# Pka-R2 (cAMP-dependent protein kinase type II regulatory subunit), Drosophila melanogaster [P81900]

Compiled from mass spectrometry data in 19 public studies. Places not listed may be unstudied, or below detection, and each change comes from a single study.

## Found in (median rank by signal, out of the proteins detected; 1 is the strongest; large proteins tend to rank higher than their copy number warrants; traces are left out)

* head — rank 310 of 4600 (4 studies, 140 to 430)
* female reproductive tract — rank 440 of 1700 (1 study)
* testis — rank 840 of 5700 (1 study)
* whole body — rank 780 of 3100 (3 studies, 780 to 990)
* preblastoderm embryo extract — rank 750 of 2500 (1 study)
* prepupa — rank 1300 of 6900 (1 study)
* larva — rank 1200 of 5100 (2 studies)
* flight muscle — rank 890 of 2200 (1 study)
* male accessory gland — rank 740 of 1500 (1 study)
* embryo — rank 840 of 1600 (1 study)
* midgut — rank 820 of 1400 (3 studies, 420 to 940)
* S2R+ cells — rank 1700 of 4200 (1 study)

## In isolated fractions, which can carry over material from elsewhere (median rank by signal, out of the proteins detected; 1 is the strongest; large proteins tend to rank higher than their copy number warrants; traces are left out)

* brain, mitochondria — rank 52 of 2000 (1 study)

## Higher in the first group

* dissected guts of adult female Drosophila melanogaster; P. entomophila infection (16 h) vs uninfected: 2.4× (n=5)

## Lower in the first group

* Drosophila S2R+ cells; Virilizer knockdown vs lacZ control knockdown: 1.7× (n=4)